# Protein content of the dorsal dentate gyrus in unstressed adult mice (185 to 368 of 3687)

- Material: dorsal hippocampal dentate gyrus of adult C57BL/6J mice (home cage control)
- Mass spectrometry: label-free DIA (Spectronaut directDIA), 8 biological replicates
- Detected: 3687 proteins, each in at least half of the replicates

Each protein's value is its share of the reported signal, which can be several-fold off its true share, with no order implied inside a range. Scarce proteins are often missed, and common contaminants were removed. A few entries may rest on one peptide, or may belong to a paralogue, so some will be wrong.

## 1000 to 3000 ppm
- Alb – Albumin
- Coro1a – Coronin-1A
- Cox6c – Cytochrome c oxidase subunit 6C
- Dlst – Dihydrolipoyllysine-residue succinyltransferase component of 2-oxoglutarate dehydrogenase complex, mitochondrial
- Map1b – Microtubule-associated protein 1B
- Phb1 – Prohibitin 1
- Ptprz1 – Receptor-type tyrosine-protein phosphatase zeta
- Uqcrc2 – Cytochrome b-c1 complex subunit 2, mitochondrial

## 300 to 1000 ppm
- Acot13 – Acyl-coenzyme A thioesterase 13
- Actn1 – Alpha-actinin-1
- Actr2 – Actin-related protein 2
- Add2 – Beta-adducin
- Anks1b – Ankyrin repeat and sterile alpha motif domain-containing protein 1B
- Anxa6 – Annexin A6
- Ap2a2 – AP-2 complex subunit alpha-2
- Ap2s1 – AP-2 complex subunit sigma
- Apoe – Apolipoprotein E
- Arpc2 – Actin-related protein 2/3 complex subunit 2
- Arpc4 – Actin-related protein 2/3 complex subunit 4
- Arpc5l – Actin-related protein 2/3 complex subunit 5-like protein
- Atp1b2 – Sodium/potassium-transporting ATPase subunit beta-2
- Atp2a2 – Sarcoplasmic/endoplasmic reticulum calcium ATPase 2
- Atp2b2 – Plasma membrane calcium-transporting ATPase 2
- Atp5mk – ATP synthase F(0) complex subunit k, mitochondrial
- Atp6v1d – V-type proton ATPase subunit D
- Auh – Methylglutaconyl-CoA hydratase, mitochondrial
- Bdh1 – D-beta-hydroxybutyrate dehydrogenase, mitochondrial
- Bin1 – Myc box-dependent-interacting protein 1
- Cacna2d1 – Voltage-dependent calcium channel subunit alpha-2/delta-1
- Cadm2 – Cell adhesion molecule 2
- Cadps – Calcium-dependent secretion activator 1
- Calr – Calreticulin
- Camkv – CaM kinase-like vesicle-associated protein
- Cap1 – Adenylyl cyclase-associated protein 1
- Cbr1 – Carbonyl reductase [NADPH] 1
- Cct2 – T-complex protein 1 subunit beta
- Cct3 – T-complex protein 1 subunit gamma
- Cct8 – T-complex protein 1 subunit theta
- Cd81 – CD81 antigen
- Cisd1 – CDGSH iron-sulfur domain-containing protein 1
- Clta – Clathrin light chain A
- Cltb – Clathrin light chain B
- Cmpk1 – UMP-CMP kinase
- Cnrip1 – CB1 cannabinoid receptor-interacting protein 1
- Cotl1 – Coactosin-like protein
- Cox5a – Cytochrome c oxidase subunit 5A, mitochondrial
- Cox7a2 – Cytochrome c oxidase subunit 7A2, mitochondrial
- Cplx2 – Complexin-2
- Cpne6 – Copine-6
- Cttn – Src substrate cortactin
- Cyfip2 – Cytoplasmic FMR1-interacting protein 2
- Dbn1 – Drebrin
- Dnajc6 – Auxilin
- Dpysl3 – Dihydropyrimidinase-related protein 3
- Dpysl4 – Dihydropyrimidinase-related protein 4
- Dstn – Destrin
- Dync1h1 – Cytoplasmic dynein 1 heavy chain 1
- Dynll2 – Dynein light chain 2, cytoplasmic
- Eef1a2 – Elongation factor 1-alpha 2
- Eef2 – Elongation factor 2
- Esd – S-formylglutathione hydrolase
- Fh – Fumarate hydratase, mitochondrial
- Fscn1 – Fascin
- Gatd3 – Glutamine amidotransferase-like class 1 domain-containing protein 3, mitochondrial
- Gda – Guanine deaminase
- Git1 – ARF GTPase-activating protein GIT1
- Glo1 – Lactoylglutathione lyase
- Gnal – Guanine nucleotide-binding protein G(olf) subunit alpha
- Gpd2 – Glycerol-3-phosphate dehydrogenase, mitochondrial
- Gpm6b – Neuronal membrane glycoprotein M6-b
- Gria1 – Glutamate receptor 1
- Gria2 – Glutamate receptor 2
- Gstm5 – Glutathione S-transferase Mu 5
- Gstp1 – Glutathione S-transferase P 1
- Hapln1 – Hyaluronan and proteoglycan link protein 1
- Hint1 – Adenosine 5'-monophosphoramidase HINT1
- Hnrnpa3 – Heterogeneous nuclear ribonucleoprotein A3
- Hnrnpc – Heterogeneous nuclear ribonucleoproteins C1/C2
- Hnrnpd – Heterogeneous nuclear ribonucleoprotein D0
- Hnrnpu – Heterogeneous nuclear ribonucleoprotein U
- Homer1 – Homer protein homolog 1
- Hsp90b1 – Endoplasmin
- Hspa12a – Heat shock 70 kDa protein 12A
- Hspa2 – Heat shock-related 70 kDa protein 2
- Hspa4 – Heat shock 70 kDa protein 4
- Hspa4l – Heat shock 70 kDa protein 4L
- Hspa5 – Endoplasmic reticulum chaperone BiP
- Hsph1 – Heat shock protein 105 kDa
- Idh3g – Isocitrate dehydrogenase [NAD] subunit gamma 1, mitochondrial
- Immt – MICOS complex subunit Mic60
- Impa1 – Inositol monophosphatase 1
- Ina – Alpha-internexin
- Ly6h – Lymphocyte antigen 6H
- Map2k1 – Dual specificity mitogen-activated protein kinase kinase 1
- Map6 – Microtubule-associated protein 6
- Mapre3 – Microtubule-associated protein RP/EB family member 3
- Mrpl46 – Large ribosomal subunit protein mL46
- Mtatp8 – ATP synthase F(0) complex subunit 8
- Myo5a – Unconventional myosin-Va
- Napa – Alpha-soluble NSF attachment protein
- Napb – Beta-soluble NSF attachment protein
- Naxe – NAD(P)H-hydrate epimerase
- Ncan – Neurocan core protein
- Ndrg2 – Protein NDRG2
- Ndufa10 – NADH dehydrogenase [ubiquinone] 1 alpha subcomplex subunit 10, mitochondrial
- Ndufa13 – NADH dehydrogenase [ubiquinone] 1 alpha subcomplex subunit 13
- Ndufb10 – NADH dehydrogenase [ubiquinone] 1 beta subcomplex subunit 10
- Ndufb11 – NADH dehydrogenase [ubiquinone] 1 beta subcomplex subunit 11, mitochondrial
- Ndufb4 – NADH dehydrogenase [ubiquinone] 1 beta subcomplex subunit 4
- Ndufs2 – NADH dehydrogenase [ubiquinone] iron-sulfur protein 2, mitochondrial
- Ndufs3 – NADH dehydrogenase [ubiquinone] iron-sulfur protein 3, mitochondrial
- Ndufs8 – NADH dehydrogenase [ubiquinone] iron-sulfur protein 8, mitochondrial
- Ndufv1 – NADH dehydrogenase [ubiquinone] flavoprotein 1, mitochondrial
- Necap1 – Adaptin ear-binding coat-associated protein 1
- Nfasc – Neurofascin
- Npepps – Puromycin-sensitive aminopeptidase
- Ntm – Neurotrimin
- Ogdh – 2-oxoglutarate dehydrogenase complex component E1
- Ogt – UDP-N-acetylglucosamine--peptide N-acetylglucosaminyltransferase 110 kDa subunit
- Omg – Oligodendrocyte-myelin glycoprotein
- Oplah – 5-oxoprolinase
- Otub1 – Ubiquitin thioesterase OTUB1
- Oxct1 – Succinyl-CoA:3-ketoacid coenzyme A transferase 1, mitochondrial
- Oxr1 – Oxidation resistance protein 1
- Palm – Paralemmin-1
- Park7 – Parkinson disease protein 7 homolog
- Pcbp1 – Poly(rC)-binding protein 1
- Pdia3 – Protein disulfide-isomerase A3
- Pdxp – Chronophin
- Pfn2 – Profilin-2
- Phb2 – Prohibitin-2
- Phf24 – PHD finger protein 24
- Phgdh – D-3-phosphoglycerate dehydrogenase
- Pi4ka – Phosphatidylinositol 4-kinase alpha
- Plec – Plectin
- Ppp2r1a – Serine/threonine-protein phosphatase 2A 65 kDa regulatory subunit A alpha isoform
- Prdx3 – Thioredoxin-dependent peroxide reductase, mitochondrial
- Prkcg – Protein kinase C gamma type
- Psma4 – Proteasome subunit alpha type-4
- Ptges3 – Prostaglandin E synthase 3
- Ptpa – Serine/threonine-protein phosphatase 2A activator
- Ptprs – Receptor-type tyrosine-protein phosphatase S
- Pura – Transcriptional activator protein Pur-alpha
- Pygb – Glycogen phosphorylase, brain form
- Rab3c – Ras-related protein Rab-3C
- Rab7a – Ras-related protein Rab-7a
- Rac1 – Ras-related C3 botulinum toxin substrate 1
- Ran – GTP-binding nuclear protein Ran
- Rhob – Rho-related GTP-binding protein RhoB
- Rpl18 – Large ribosomal subunit protein eL18
- Rpl27a – Large ribosomal subunit protein uL15
- Rps25 – Small ribosomal subunit protein eS25
- Rpsa – Small ribosomal subunit protein uS2
- Rtn1 – Reticulon-1
- Rtn3 – Reticulon-3
- Rtn4 – Reticulon-4
- Sdhb – Succinate dehydrogenase [ubiquinone] iron-sulfur subunit, mitochondrial
- Septin3 – Neuronal-specific septin-3
- Sfxn3 – Sideroflexin-3
- Sh3gl3 – Endophilin-A3
- Sirpa – Tyrosine-protein phosphatase non-receptor type substrate 1
- Skp1 – S-phase kinase-associated protein 1
- Slc12a5 – Solute carrier family 12 member 5
- Slc17a7 – Vesicular glutamate transporter 1
- Slc25a11 – Mitochondrial 2-oxoglutarate/malate carrier protein
- Slc25a22 – Mitochondrial glutamate carrier 1
- Slc2a3 – Solute carrier family 2, facilitated glucose transporter member 3
- Slc8a2 – Sodium/calcium exchanger 2
- Snap91 – Clathrin coat assembly protein AP180
- Sod2 – Superoxide dismutase [Mn], mitochondrial
- Stip1 – Stress-induced-phosphoprotein 1
- Suclg1 – Succinate--CoA ligase [ADP/GDP-forming] subunit alpha, mitochondrial
- Syngap1 – Ras/Rap GTPase-activating protein SynGAP
- Synj1 – Synaptojanin-1
- Tagln3 – Transgelin-3
- Tkt – Transketolase
- Tnr – Tenascin-R
- Tpm3 – Tropomyosin alpha-3 chain
- Ttc7b – Tetratricopeptide repeat protein 7B
- Tufm – Elongation factor Tu, mitochondrial
- Uqcrb – Cytochrome b-c1 complex subunit 7
- Uqcrfs1 – Cytochrome b-c1 complex subunit Rieske, mitochondrial
- Uqcrq – Cytochrome b-c1 complex subunit 8
- Vamp1 – Vesicle-associated membrane protein 1